# At2g31725, (thale cress) hypothetical protein in Arabidopsis thaliana

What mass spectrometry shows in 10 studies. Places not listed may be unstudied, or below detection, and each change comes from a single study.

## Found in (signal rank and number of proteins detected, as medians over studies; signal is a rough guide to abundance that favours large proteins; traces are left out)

cell suspension culture — no. 1600 of 4800 (1 study)
mature pollen — no. 2100 of 3700 (1 study)
whole plant — no. 3500 of 8500 (2 studies, 3100 to 3900)
cultured cells — no. 2800 of 5100 (2 studies, 1600 to 4100)
seedling — no. 3100 of 5900 (2 studies, 2200 to 4000)
seed — no. 4700 of 7800 (1 study)

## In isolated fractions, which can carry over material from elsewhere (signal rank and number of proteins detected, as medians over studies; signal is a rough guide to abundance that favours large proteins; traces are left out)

cell suspension culture, soluble fraction — no. 440 of 6000 (1 study)

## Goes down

whole seedlings of Arabidopsis thaliana Col-0 grown 3 days in the dark; 72 h white light vs 0 h (etiolated): 1.7x (n=3)
whole seedlings of Arabidopsis thaliana Col-0 grown 3 days in the dark; 96 h white light vs 0 h (etiolated): 2x (n=3)